## Rattus norvegicus Lin-28 homolog B (Lin28b)

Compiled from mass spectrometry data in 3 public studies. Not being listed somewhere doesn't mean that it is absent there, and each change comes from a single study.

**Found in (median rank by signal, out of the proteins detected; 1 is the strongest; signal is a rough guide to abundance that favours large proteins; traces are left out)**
heart primordium — #2800 of 7200 (1 study)
heart — #2800 of 6500 (2 studies, 1400 to 4200)
primitive heart tube — #4400 of 7100 (1 study)